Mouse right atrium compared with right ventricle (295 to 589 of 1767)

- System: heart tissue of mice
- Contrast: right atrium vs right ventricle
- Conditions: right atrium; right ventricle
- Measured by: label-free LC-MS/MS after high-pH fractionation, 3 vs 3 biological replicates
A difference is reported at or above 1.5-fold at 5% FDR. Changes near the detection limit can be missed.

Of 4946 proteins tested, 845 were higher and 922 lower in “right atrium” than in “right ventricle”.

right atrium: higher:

| gene | name | fold | replicates agreeing | q |
| --- | --- | --- | --- | --- |
| Rabac1 | Prenylated Rab acceptor protein 1 | 3.4× | 3/3 | 0.0004 |
| Ankrd1 | ankyrin repeat domain 1 (cardiac muscle) | 3.4× | 3/3 | 0.002 |
| Maged1 | Melanoma-associated antigen D1 | 3.4× | 3/3 | 0.0002 |
| Arf4 | ADP-ribosylation factor 4 | 3.4× | 3/3 | 0.05 |
| Nherf1 | Na(+)/H(+) exchange regulatory cofactor NHE-RF1 | 3.4× | 3/3 | 0.0002 |
| Fmo2 | Dimethylaniline monooxygenase [N-oxide-forming] 2 | 3.4× | 3/3 | 0.0003 |
| Mon2 | Protein MON2 homolog | 3.3× | 3/3 | 0.0007 |
| Ergic3 | Endoplasmic reticulum-Golgi intermediate compartment protein 3 | 3.3× | 3/3 | 0.001 |
| Acy3 | N-acyl-aromatic-L-amino acid amidohydrolase (carboxylate-forming) | 3.3× | 3/3 | 0.0001 |
| Tbl1x | F-box-like/WD repeat-containing protein TBL1X | 3.3× | 3/3 | 0.0004 |
| Eps8 | Epidermal growth factor receptor kinase substrate 8 | 3.3× | 3/3 | 0.004 |
| F5 | Coagulation factor V | 3.3× | 3/3 | 0.01 |
| Clu | Clusterin | 3.3× | 3/3 | 0.0007 |
| Numa1 | Nuclear mitotic apparatus protein 1 | 3.3× | 3/3 | 0.0003 |
| Aup1 | Lipid droplet-regulating VLDL assembly factor AUP1 | 3.3× | 3/3 | 0.002 |
| Crlf3 | Cytokine receptor-like factor 3 | 3.3× | 3/3 | 0.0007 |
| Col6a3 | collagen, type VI, alpha 3 | 3.2× | 3/3 | 0.0009 |
| Pycr2 | Pyrroline-5-carboxylate reductase 2 | 3.2× | 3/3 | 0.02 |
| Gpx3 | Glutathione peroxidase 3 | 3.2× | 3/3 | 0.0006 |
| Vcam1 | vascular cell adhesion molecule 1 | 3.2× | 3/3 | 0.0005 |
| Cds2 | Phosphatidate cytidylyltransferase 2 | 3.2× | 3/3 | 0.003 |
| Sptb | spectrin beta, erythrocytic | 3.2× | 3/3 | 0.0009 |
| Raly | RNA-binding protein Raly | 3.2× | 3/3 | 0.0008 |
| Timp3 | Metalloproteinase inhibitor 3 | 3.2× | 3/3 | 0.008 |
| Mical3 | [F-actin]-monooxygenase MICAL3 | 3.2× | 3/3 | 0.003 |
| Cpn1 | Carboxypeptidase N catalytic chain | 3.2× | 3/3 | 0.007 |
| Me2 | NAD-dependent malic enzyme, mitochondrial | 3.2× | 3/3 | 0.006 |
| H2ac20/Hist2h2aa1 | Histone H2A type 2-C | 3.1× | 3/3 | 0.03 |
| Carhsp1 | Calcium-regulated heat stable protein 1 | 3.1× | 3/3 | 0.0008 |
| Fasn | Fatty acid synthase | 3.1× | 3/3 | 0.02 |
| Col6a1 | Collagen alpha-1(VI) chain | 3.1× | 3/3 | 0.0009 |
| H3c1 | Histone H3.1 | 3.1× | 3/3 | 0.03 |
| Fbln5 | Fibulin-5 | 3.1× | 3/3 | 0.0005 |
| Slc39a7 | Zinc transporter SLC39A7 | 3.1× | 3/3 | 0.001 |
| Pdlim4 | PDZ and LIM domain protein 4 | 3.1× | 3/3 | 8e-05 |
| Casp6 | Caspase-6 | 3.1× | 3/3 | 0.0007 |
| Palm | Paralemmin-1 | 3× | 3/3 | 0.0001 |
| Npc2 | NPC intracellular cholesterol transporter 2 | 3× | 3/3 | 0.0007 |
| Tppp3 | Tubulin polymerization-promoting protein family member 3 | 3× | 3/3 | 0.0001 |
| Tgfbi | Transforming growth factor-beta-induced protein ig-h3 | 3× | 3/3 | 0.001 |
| Gap43 | Neuromodulin | 3× | 3/3 | 0.005 |
| Tnpo3 | Transportin-3 | 3× | 3/3 | 0.008 |
| Ube2l6 | Ubiquitin/ISG15-conjugating enzyme E2 L6 | 3× | 3/3 | 0.007 |
| Serpina6 | Corticosteroid-binding globulin | 3× | 3/3 | 0.003 |
| Gstt3 | Glutathione S-transferase theta-3 | 3× | 3/3 | 0.001 |
| Epb42 | Protein 4.2 | 3× | 3/3 | 0.007 |
| Nt5c | 5'(3')-deoxyribonucleotidase, cytosolic type | 3× | 3/3 | 0.002 |
| Pklr | pyruvate kinase liver and red blood cell | 2.9× | 3/3 | 0.02 |
| Prph | peripherin | 2.9× | 3/3 | 0.004 |
| Fmod | Fibromodulin | 2.9× | 3/3 | 0.01 |
| Sh3bgrl | Adapter Sh3bgrl | 2.9× | 3/3 | 0.001 |
| Cpn2 | Carboxypeptidase N subunit 2 | 2.9× | 3/3 | 0.001 |
| Hnrnpul2 | Heterogeneous nuclear ribonucleoprotein U-like protein 2 | 2.9× | 3/3 | 0.0003 |
| Myo5a | Unconventional myosin-Va | 2.9× | 3/3 | 0.02 |
| Agpat5 | 1-acyl-sn-glycerol-3-phosphate acyltransferase epsilon | 2.9× | 3/3 | 0.003 |
| Gp1ba | Platelet glycoprotein Ib alpha chain | 2.9× | 3/3 | 0.02 |
| Adh1 | Alcohol dehydrogenase 1 | 2.9× | 3/3 | 0.001 |
| Icam1 | Intercellular adhesion molecule 1 | 2.9× | 3/3 | 0.0003 |
| Sec22b | Vesicle-trafficking protein SEC22b | 2.9× | 3/3 | 9e-05 |
| Synpo2 | synaptopodin 2 | 2.9× | 3/3 | 0.01 |
| Slc3a2 | Amino acid transporter heavy chain SLC3A2 | 2.9× | 3/3 | 0.0008 |
| Col1a1 | Collagen alpha-1(I) chain | 2.9× | 3/3 | 0.04 |
| Mup10 | major urinary protein 10 | 2.9× | 3/3 | 0.005 |
| Col15a1 | Collagen alpha-1(XV) chain | 2.9× | 3/3 | 0.0005 |
| Tmem9b | Transmembrane protein 9B | 2.9× | 2/2 | 0.03 |
| Abca9 | ATP-binding cassette sub-family A member 9 | 2.8× | 3/3 | 0.004 |
| Pon1 | Serum paraoxonase/arylesterase 1 | 2.8× | 3/3 | 0.0009 |
| Snx15 | Sorting nexin-15 | 2.8× | 3/3 | 0.005 |
| Eef1a1 | Elongation factor 1-alpha 1 | 2.8× | 3/3 | 0.0004 |
| Ecm1 | Extracellular matrix protein 1 | 2.8× | 3/3 | 0.0007 |
| Igfbp4 | Insulin-like growth factor-binding protein 4 | 2.8× | 3/3 | 0.002 |
| Slc4a1 | Band 3 anion transport protein | 2.8× | 3/3 | 0.004 |
| Plpp3 | Phospholipid phosphatase 3 | 2.8× | 3/3 | 0.01 |
| C4bpa | C4b-binding protein | 2.8× | 3/3 | 0.005 |
| Csad | Cysteine sulfinic acid decarboxylase | 2.8× | 3/3 | 0.0005 |
| Bgn | Biglycan | 2.8× | 3/3 | 9e-05 |
| Efemp1 | EGF-containing fibulin-like extracellular matrix protein 1 | 2.8× | 3/3 | 0.0006 |
| Saa4 | Serum amyloid A-4 protein | 2.8× | 3/3 | 0.03 |
| Mup20 | Major urinary protein 20 | 2.8× | 3/3 | 0.005 |
| Casd1 | N-acetylneuraminate (7)9-O-acetyltransferase | 2.8× | 3/3 | 0.02 |
| Daglb | Diacylglycerol lipase-beta | 2.7× | 3/3 | 0.02 |
| Ptgis | Prostacyclin synthase | 2.7× | 3/3 | 0.001 |
| Entpd2 | Ectonucleoside triphosphate diphosphohydrolase 2 | 2.7× | 3/3 | 0.002 |
| Golm1 | Golgi membrane protein 1 | 2.7× | 3/3 | 0.003 |
| Pik3r4 | Phosphoinositide 3-kinase regulatory subunit 4 | 2.7× | 3/3 | 0.007 |
| Tcap | Telethonin | 2.7× | 3/3 | 0.0003 |
| Mrc2 | C-type mannose receptor 2 | 2.7× | 3/3 | 0.0008 |
| Pla2g4a | Cytosolic phospholipase A2 | 2.7× | 3/3 | 0.007 |
| Fermt3 | Fermitin family homolog 3 | 2.7× | 3/3 | 0.04 |
| Arhgap31 | Rho GTPase-activating protein 31 | 2.7× | 3/3 | 0.002 |
| Ptgfrn | Prostaglandin F2 receptor negative regulator | 2.7× | 3/3 | 0.0002 |
| Itga2b | Integrin alpha-IIb | 2.7× | 3/3 | 0.04 |
| Sec11a | Signal peptidase complex catalytic subunit SEC11A | 2.7× | 3/3 | 0.001 |
| Ltf | Lactotransferrin | 2.7× | 3/3 | 0.03 |
| Cp | Ceruloplasmin | 2.7× | 3/3 | 0.0007 |
| Slc2a1 | Solute carrier family 2, facilitated glucose transporter member 1 | 2.7× | 3/3 | 0.01 |
| Gstt1 | Glutathione S-transferase theta-1 | 2.7× | 3/3 | 0.0006 |
| Ltbp4 | Latent-transforming growth factor beta-binding protein 4 | 2.7× | 3/3 | 0.002 |
| Sec61a1/Sec61a2 | Protein transport protein Sec61 subunit alpha isoform 1 | 2.7× | 3/3 | 0.03 |
| Cd5l | CD5 antigen-like | 2.7× | 3/3 | 0.03 |
| Cntfr | Ciliary neurotrophic factor receptor subunit alpha | 2.7× | 3/3 | 0.02 |
| Psip1 | PC4 and SFRS1-interacting protein | 2.6× | 3/3 | 0.005 |
| Add2 | Beta-adducin | 2.6× | 3/3 | 0.04 |
| Pld3 | 5'-3' exonuclease PLD3 | 2.6× | 3/3 | 0.004 |
| Zfpl1 | Zinc finger protein-like 1 | 2.6× | 3/3 | 0.002 |
| AI182371 | expressed sequence AI182371 | 2.6× | 3/3 | 0.03 |
| Itih3 | Inter-alpha-trypsin inhibitor heavy chain H3 | 2.6× | 3/3 | 0.006 |
| Adamtsl4 | ADAMTS-like protein 4 | 2.6× | 3/3 | 0.008 |
| Ccdc171 | Coiled-coil domain-containing protein 171 | 2.6× | 3/3 | 0.002 |
| Atp6v0d1 | V-type proton ATPase subunit d 1 | 2.6× | 3/3 | 0.01 |
| Gnai3 | Guanine nucleotide-binding protein G(i) subunit alpha-3 | 2.6× | 3/3 | 0.001 |
| Serpina10 | Protein Z-dependent protease inhibitor | 2.6× | 3/3 | 0.003 |
| Tsn | Translin | 2.6× | 3/3 | 0.001 |
| Inf2 | inverted formin, FH2 and WH2 domain containing | 2.6× | 3/3 | 0.02 |
| Pltp | Phospholipid transfer protein | 2.6× | 3/3 | 0.006 |
| Atp2a3 | Sarcoplasmic/endoplasmic reticulum calcium ATPase 3 | 2.6× | 3/3 | 0.04 |
| Tmod1 | Tropomodulin-1 | 2.6× | 3/3 | 0.008 |
| Ces1b | carboxylesterase 1B | 2.6× | 3/3 | 0.005 |
| Agt | angiotensinogen (serpin peptidase inhibitor, clade A, member 8) | 2.6× | 3/3 | 0.02 |
| Pip4k2c | Phosphatidylinositol 5-phosphate 4-kinase type-2 gamma | 2.6× | 3/3 | 0.0008 |
| Arhgap1 | Rho GTPase activating protein 1 | 2.6× | 3/3 | 8e-05 |
| Dsg2 | Desmoglein-2 | 2.5× | 3/3 | 0.0003 |
| Tcn2 | Transcobalamin-2 | 2.5× | 3/3 | 0.002 |
| Nudt4 | Diphosphoinositol polyphosphate phosphohydrolase 2 | 2.5× | 3/3 | 0.005 |
| Ptk7 | Inactive tyrosine-protein kinase 7 | 2.5× | 3/3 | 0.03 |
| Spcs3 | Signal peptidase complex subunit 3 | 2.5× | 3/3 | 0.02 |
| Selenop | Selenoprotein P | 2.5× | 3/3 | 0.02 |
| Man2b1 | Lysosomal alpha-mannosidase | 2.5× | 3/3 | 0.003 |
| Cryzl2 | Quinone oxidoreductase-like protein 2 | 2.5× | 3/3 | 0.002 |
| C8g | Complement component C8 gamma chain | 2.5× | 3/3 | 0.008 |
| Ubr2 | E3 ubiquitin-protein ligase UBR2 | 2.5× | 3/3 | 0.0003 |
| Dock7 | dedicator of cytokinesis 7 | 2.5× | 3/3 | 0.003 |
| Masp1 | Mannan-binding lectin serine protease 1 | 2.5× | 3/3 | 0.02 |
| Mbl1 | mannose-binding lectin (protein A) 1 | 2.5× | 3/3 | 0.01 |
| Ifi47 | interferon gamma inducible protein 47 | 2.5× | 3/3 | 0.01 |
| Slc25a24 | Mitochondrial adenyl nucleotide antiporter SLC25A24 | 2.5× | 3/3 | 0.007 |
| Itpr1 | Inositol 1,4,5-trisphosphate-gated calcium channel ITPR1 | 2.5× | 3/3 | 0.007 |
| Tmed7 | transmembrane emp24 protein transport domain containing 7 | 2.5× | 3/3 | 0.0003 |
| Corin | Atrial natriuretic peptide-converting enzyme | 2.5× | 3/3 | 0.0006 |
| Csf1r | Macrophage colony-stimulating factor 1 receptor | 2.4× | 3/3 | 0.002 |
| Apoc4 | Apolipoprotein C-IV | 2.4× | 3/3 | 0.04 |
| Map1b | Microtubule-associated protein 1B | 2.4× | 3/3 | 0.0004 |
| Sumo2 | Small ubiquitin-related modifier 2 | 2.4× | 3/3 | 0.002 |
| Spta1 | Spectrin alpha chain, erythrocytic 1 | 2.4× | 3/3 | 0.02 |
| Ptpn6 | Tyrosine-protein phosphatase non-receptor type 6 | 2.4× | 3/3 | 0.007 |
| Nbea | Neurobeachin | 2.4× | 3/3 | 0.006 |
| Hacd3 | Very-long-chain (3R)-3-hydroxyacyl-CoA dehydratase 3 | 2.4× | 3/3 | 0.003 |

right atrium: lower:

| gene | protein | fold | replicates agreeing | q |
| --- | --- | --- | --- | --- |
| Mrm3 | rRNA methyltransferase 3, mitochondrial | 3.4× | 3/3 | 0.001 |
| Endog | Endonuclease G, mitochondrial | 3.4× | 3/3 | 8e-05 |
| Cacna2d1 | Voltage-dependent calcium channel subunit alpha-2/delta-1 | 3.4× | 3/3 | 4e-05 |
| Crat | Carnitine O-acetyltransferase | 3.4× | 3/3 | 2e-05 |
| Sirt5 | NAD-dependent protein deacylase sirtuin-5, mitochondrial | 3.4× | 3/3 | 2e-05 |
| Prune2 | Protein prune homolog 2 | 3.4× | 3/3 | 0.01 |
| Hmgcs2 | Hydroxymethylglutaryl-CoA synthase, mitochondrial | 3.4× | 3/3 | 0.001 |
| Cycs | Cytochrome c, somatic | 3.4× | 3/3 | 6e-05 |
| Dbt | Lipoamide acyltransferase component of branched-chain alpha-keto acid dehydrogenase complex, mitochondrial | 3.4× | 3/3 | 2e-05 |
| Tomm5 | Mitochondrial import receptor subunit TOM5 homolog | 3.4× | 3/3 | 0.0004 |
| Gng12 | Guanine nucleotide-binding protein G(I)/G(S)/G(O) subunit gamma-12 | 3.4× | 3/3 | 0.0006 |
| Timm13 | Mitochondrial import inner membrane translocase subunit Tim13 | 3.4× | 3/3 | 2e-05 |
| Uqcrb | ubiquinol-cytochrome c reductase binding protein | 3.4× | 3/3 | 7e-05 |
| Ndufb3 | NADH dehydrogenase [ubiquinone] 1 beta subcomplex subunit 3 | 3.3× | 3/3 | 0.0002 |
| Hsd17b4 | Peroxisomal multifunctional enzyme type 2 | 3.3× | 3/3 | 3e-05 |
| Mrpl32 | mitochondrial ribosomal protein L32 | 3.3× | 3/3 | 0.001 |
| Hsdl2 | Hydroxysteroid dehydrogenase-like protein 2 | 3.3× | 3/3 | 2e-05 |
| Etfdh | Electron transfer flavoprotein-ubiquinone oxidoreductase, mitochondrial | 3.3× | 3/3 | 3e-05 |
| Atad3a | ATPase family AAA domain-containing protein 3A | 3.3× | 3/3 | 3e-05 |
| Dnaja3 | DnaJ homolog subfamily A member 3, mitochondrial | 3.3× | 3/3 | 4e-05 |
| Cox6b1 | Cytochrome c oxidase subunit 6B1 | 3.3× | 3/3 | 3e-05 |
| Fdx1 | Adrenodoxin, mitochondrial | 3.3× | 3/3 | 0.001 |
| Ppa2 | Inorganic pyrophosphatase 2, mitochondrial | 3.3× | 3/3 | 3e-05 |
| Rps27 | Small ribosomal subunit protein eS27 | 3.3× | 3/3 | 0.004 |
| Impa2 | Inositol monophosphatase 2 | 3.2× | 3/3 | 9e-05 |
| Mrpl27 | Large ribosomal subunit protein bL27m | 3.2× | 3/3 | 0.0003 |
| Bola3 | BolA-like protein 3 | 3.2× | 3/3 | 0.0004 |
| Cbr4 | 3-oxoacyl-[acyl-carrier-protein] reductase | 3.2× | 3/3 | 0.0001 |
| Slirp | SRA stem-loop-interacting RNA-binding protein, mitochondrial | 3.2× | 3/3 | 0.0002 |
| Acsf2 | Medium-chain acyl-CoA ligase ACSF2, mitochondrial | 3.2× | 3/3 | 5e-05 |
| Ppip5k2 | diphosphoinositol pentakisphosphate kinase 2 | 3.2× | 3/3 | 9e-05 |
| Rpusd4 | Pseudouridylate synthase RPUSD4, mitochondrial | 3.2× | 3/3 | 0.003 |
| Grpel1 | GrpE protein homolog 1, mitochondrial | 3.2× | 3/3 | 5e-05 |
| Acads | Short-chain specific acyl-CoA dehydrogenase, mitochondrial | 3.2× | 3/3 | 2e-05 |
| Phyh | Phytanoyl-CoA dioxygenase, peroxisomal | 3.2× | 3/3 | 0.0002 |
| Ndufv3 | NADH dehydrogenase (ubiquinone) flavoprotein 3 | 3.2× | 3/3 | 0.0001 |
| Mrps21 | Small ribosomal subunit protein bS21m | 3.1× | 3/3 | 0.0007 |
| Hdhd5 | Haloacid dehalogenase-like hydrolase domain-containing 5 | 3.1× | 3/3 | 0.0002 |
| Acadvl | Very long-chain specific acyl-CoA dehydrogenase, mitochondrial | 3.1× | 3/3 | 1e-05 |
| Tmem38a | Trimeric intracellular cation channel type A | 3.1× | 2/2 | 0.05 |
| Txnrd2 | thioredoxin reductase 2 | 3.1× | 3/3 | 0.0001 |
| Uqcrh | Cytochrome b-c1 complex subunit 6, mitochondrial | 3.1× | 3/3 | 0.0003 |
| Atp5f1c | ATP synthase F(1) complex subunit gamma, mitochondrial | 3.1× | 3/3 | 9e-05 |
| Ndrg2 | Protein NDRG2 | 3.1× | 3/3 | 0.0002 |
| Atp1a2 | Sodium/potassium-transporting ATPase subunit alpha-2 | 3.1× | 3/3 | 3e-05 |
| Nmnat3 | Nicotinamide/nicotinic acid mononucleotide adenylyltransferase 3 | 3.1× | 3/3 | 0.0003 |
| Ndufb7 | NADH dehydrogenase [ubiquinone] 1 beta subcomplex subunit 7 | 3.1× | 3/3 | 3e-05 |
| Lmod3 | Leiomodin-3 | 3.1× | 3/3 | 0.03 |
| Cacna1c | calcium channel, voltage-dependent, L type, alpha 1C subunit | 3.1× | 3/3 | 0.0009 |
| S100a1 | S100 calcium binding protein A1 | 3.1× | 3/3 | 0.001 |
| Trub2 | Pseudouridylate synthase TRUB2, mitochondrial | 3.1× | 3/3 | 0.003 |
| Atp5mg | ATP synthase F(0) complex subunit g, mitochondrial | 3.1× | 3/3 | 0.0002 |
| Fhl2 | Four and a half LIM domains protein 2 | 3.1× | 3/3 | 6e-05 |
| Pm20d1 | N-fatty-acyl-amino acid synthase/hydrolase PM20D1 | 3.1× | 3/3 | 0.001 |
| Fahd1 | Oxaloacetate tautomerase FAHD1, mitochondrial | 3.1× | 3/3 | 6e-05 |
| Hscb | HscB iron-sulfur cluster co-chaperone homolog (E. coli) | 3× | 3/3 | 0.002 |
| Ugp2 | UTP--glucose-1-phosphate uridylyltransferase | 3× | 3/3 | 8e-05 |
| Pcca | Propionyl-CoA carboxylase alpha chain, mitochondrial | 3× | 3/3 | 8e-05 |
| Hspb6 | Heat shock protein beta-6 | 3× | 3/3 | 0.0004 |
| Tango2 | Transport and Golgi organization 2 homolog | 3× | 3/3 | 7e-05 |
| Nudt7 | Peroxisomal coenzyme A diphosphatase NUDT7 | 3× | 3/3 | 0.0002 |
| Atp5pb | ATP synthase peripheral stalk subunit b, mitochondrial | 3× | 3/3 | 4e-05 |
| Mcur1 | Mitochondrial calcium uniporter regulator 1 | 3× | 3/3 | 0.0001 |
| Chchd7 | Coiled-coil-helix-coiled-coil-helix domain-containing protein 7 | 3× | 3/3 | 0.0001 |
| Mtrf1 | Peptide chain release factor 1, mitochondrial | 3× | 3/3 | 0.003 |
| Etfb | Electron transfer flavoprotein subunit beta | 3× | 3/3 | 6e-05 |
| Trim72 | Tripartite motif-containing protein 72 | 3× | 3/3 | 3e-05 |
| Cacnb2 | Voltage-dependent L-type calcium channel subunit beta-2 | 3× | 3/3 | 0.0002 |
| Sco2 | Protein SCO2 homolog, mitochondrial | 3× | 3/3 | 0.0002 |
| Carnmt1 | Carnosine N-methyltransferase | 3× | 3/3 | 0.002 |
| Atp5me | ATP synthase F(0) complex subunit e, mitochondrial | 3× | 3/3 | 7e-05 |
| Aldh4a1 | Delta-1-pyrroline-5-carboxylate dehydrogenase, mitochondrial | 3× | 3/3 | 6e-05 |
| Rtn4ip1 | reticulon 4 interacting protein 1 | 3× | 3/3 | 4e-05 |
| Bckdhb | 2-oxoisovalerate dehydrogenase subunit beta, mitochondrial | 3× | 3/3 | 0.0003 |
| Mrm2 | rRNA methyltransferase 2, mitochondrial | 3× | 3/3 | 0.0009 |
| St3gal5 | Lactosylceramide alpha-2,3-sialyltransferase | 3× | 2/2 | 0.003 |
| Ndufb5 | NADH dehydrogenase [ubiquinone] 1 beta subcomplex subunit 5, mitochondrial | 3× | 3/3 | 0.003 |
| Mrpl40 | Large ribosomal subunit protein mL40 | 2.9× | 3/3 | 0.0005 |
| Pyurf | Protein preY, mitochondrial | 2.9× | 3/3 | 0.001 |
| Mix23 | Protein MIX23 | 2.9× | 3/3 | 6e-05 |
| Acaa2 | 3-ketoacyl-CoA thiolase, mitochondrial | 2.9× | 3/3 | 4e-05 |
| Msrb2 | Methionine-R-sulfoxide reductase B2, mitochondrial | 2.9× | 3/3 | 0.0003 |
| Coa7 | Cytochrome c oxidase assembly factor 7 | 2.9× | 3/3 | 0.0001 |
| Pdha1 | Pyruvate dehydrogenase E1 component subunit alpha, somatic form, mitochondrial | 2.9× | 3/3 | 3e-05 |
| Pet117 | Protein PET117 homolog, mitochondrial | 2.9× | 3/3 | 0.02 |
| Hibadh | 3-hydroxyisobutyrate dehydrogenase, mitochondrial | 2.9× | 3/3 | 0.0002 |
| Ndufv1 | NADH dehydrogenase [ubiquinone] flavoprotein 1, mitochondrial | 2.9× | 3/3 | 5e-05 |
| Sucla2 | Succinate--CoA ligase [ADP-forming] subunit beta, mitochondrial | 2.9× | 3/3 | 2e-05 |
| Fam136a | Protein FAM136A | 2.9× | 3/3 | 0.0004 |
| Ndufaf2 | NADH dehydrogenase [ubiquinone] 1 alpha subcomplex assembly factor 2 | 2.9× | 3/3 | 8e-05 |
| Sirt4 | NAD-dependent protein lipoamidase sirtuin-4, mitochondrial | 2.9× | 3/3 | 0.0008 |
| Taco1 | Translational activator of cytochrome c oxidase 1 | 2.9× | 3/3 | 3e-05 |
| Ndufa2 | NADH dehydrogenase [ubiquinone] 1 alpha subcomplex subunit 2 | 2.9× | 3/3 | 8e-05 |
| Fkbp3 | Peptidyl-prolyl cis-trans isomerase FKBP3 | 2.9× | 3/3 | 0.0003 |
| Akap1 | A-kinase anchor protein 1, mitochondrial | 2.9× | 3/3 | 0.0001 |
| Eepd1 | Endonuclease/exonuclease/phosphatase family domain-containing protein 1 | 2.9× | 2/2 | 0.0008 |
| Mrrf | Ribosome-recycling factor, mitochondrial | 2.9× | 3/3 | 0.0002 |
| Mrpl2 | Large ribosomal subunit protein uL2m | 2.9× | 3/3 | 0.0005 |
| Aldh6a1 | Methylmalonate-semialdehyde/malonate-semialdehyde dehydrogenase [acylating], mitochondrial | 2.9× | 3/3 | 3e-05 |
| Mrpl3 | Large ribosomal subunit protein uL3m | 2.9× | 3/3 | 0.0005 |
| Cmbl | Carboxymethylenebutenolidase homolog | 2.9× | 3/3 | 0.0002 |
| Ak2 | Adenylate kinase 2, mitochondrial | 2.9× | 3/3 | 5e-05 |
| Bicc1 | Protein bicaudal C homolog 1 | 2.8× | 2/2 | 0.01 |
| Atp5pd | ATP synthase peripheral stalk subunit d, mitochondrial | 2.8× | 3/3 | 0.0001 |
| Mrpl22 | Large ribosomal subunit protein uL22m | 2.8× | 3/3 | 0.0002 |
| Pptc7 | Protein phosphatase PTC7 homolog | 2.8× | 3/3 | 0.0002 |
| Pecr | Peroxisomal trans-2-enoyl-CoA reductase | 2.8× | 3/3 | 0.002 |
| Ndufb10 | NADH dehydrogenase [ubiquinone] 1 beta subcomplex subunit 10 | 2.8× | 3/3 | 7e-05 |
| Ndufs7 | NADH dehydrogenase [ubiquinone] iron-sulfur protein 7, mitochondrial | 2.8× | 3/3 | 8e-05 |
| Coq9 | Ubiquinone biosynthesis protein COQ9, mitochondrial | 2.8× | 3/3 | 9e-05 |
| Chchd3 | MICOS complex subunit Mic19 | 2.8× | 3/3 | 0.0003 |
| Spast | Spastin | 2.8× | 2/2 | 0.005 |
| Mrpl19 | Large ribosomal subunit protein bL19m | 2.8× | 3/3 | 0.0004 |
| Dld | Dihydrolipoyl dehydrogenase, mitochondrial | 2.8× | 3/3 | 3e-05 |
| Phb2 | Prohibitin-2 | 2.8× | 3/3 | 4e-05 |
| Cox5b | cytochrome c oxidase subunit Vb | 2.8× | 3/3 | 0.0001 |
| Pam16 | Mitochondrial import inner membrane translocase subunit TIM16 | 2.8× | 3/3 | 0.0003 |
| Bckdha | branched chain ketoacid dehydrogenase E1, alpha polypeptide | 2.8× | 3/3 | 0.0001 |
| Mtx2 | Metaxin-2 | 2.8× | 3/3 | 0.0005 |
| Ttc19 | Tetratricopeptide repeat protein 19, mitochondrial | 2.8× | 3/3 | 0.001 |
| Sh3kbp1 | SH3 domain-containing kinase-binding protein 1 | 2.8× | 3/3 | 0.0001 |
| Lims2 | LIM and senescent cell antigen-like-containing domain protein 2 | 2.8× | 3/3 | 0.0004 |
| Afg1l | AFG1-like ATPase | 2.8× | 3/3 | 8e-05 |
| Tnfaip8 | tumor necrosis factor, alpha-induced protein 8 | 2.8× | 3/3 | 0.001 |
| Mpc1 | Mitochondrial pyruvate carrier 1 | 2.8× | 3/3 | 0.002 |
| Cs | Citrate synthase, mitochondrial | 2.8× | 3/3 | 5e-05 |
| Acsl1 | Long-chain-fatty-acid--CoA ligase 1 | 2.8× | 3/3 | 0.0001 |
| Mrpl57 | Large ribosomal subunit protein mL63 | 2.8× | 3/3 | 0.0009 |
| Ddx19b | DEAD (Asp-Glu-Ala-Asp) box polypeptide 19b | 2.7× | 2/2 | 0.04 |
| Ndufa10 | NADH dehydrogenase [ubiquinone] 1 alpha subcomplex subunit 10, mitochondrial | 2.7× | 3/3 | 6e-05 |
| Acot8 | Acyl-coenzyme A thioesterase 8 | 2.7× | 3/3 | 0.001 |
| Hsd17b10 | hydroxysteroid (17-beta) dehydrogenase 10 | 2.7× | 3/3 | 6e-05 |
| Timm22 | Mitochondrial import inner membrane translocase subunit Tim22 | 2.7× | 3/3 | 0.0004 |
| Afg3l1 | Mitochondrial inner membrane m-AAA protease component AFG3L1 | 2.7× | 3/3 | 0.009 |
| Smim20 | small integral membrane protein 20 | 2.7× | 3/3 | 0.002 |
| Dusp23 | Dual specificity protein phosphatase 23 | 2.7× | 3/3 | 0.001 |
| Uqcrc1 | Cytochrome b-c1 complex subunit 1, mitochondrial | 2.7× | 3/3 | 4e-05 |
| Mrpl23 | Large ribosomal subunit protein uL23m | 2.7× | 3/3 | 0.0003 |
| Tomm70 | Mitochondrial import receptor subunit TOM70 | 2.7× | 3/3 | 0.0001 |
| Mcee | Methylmalonyl-CoA epimerase, mitochondrial | 2.7× | 3/3 | 0.001 |
| Mmaa | Methylmalonic aciduria type A homolog, mitochondrial | 2.7× | 3/3 | 0.0002 |
| Acaa1a/Acaa1b | 3-ketoacyl-CoA thiolase A, peroxisomal | 2.7× | 3/3 | 0.0001 |
| Decr1 | 2,4-dienoyl-CoA reductase [(3E)-enoyl-CoA-producing], mitochondrial | 2.7× | 3/3 | 5e-05 |
| Scp2 | Sterol carrier protein 2 | 2.7× | 3/3 | 0.0006 |
| Slc25a20 | Mitochondrial carnitine/acylcarnitine carrier protein | 2.7× | 3/3 | 0.0007 |
| Cmc2 | COX assembly mitochondrial protein 2 homolog | 2.7× | 3/3 | 0.0003 |
| Mrps12 | Small ribosomal subunit protein uS12m | 2.7× | 3/3 | 0.001 |
| Trip10 | Cdc42-interacting protein 4 | 2.7× | 3/3 | 0.0003 |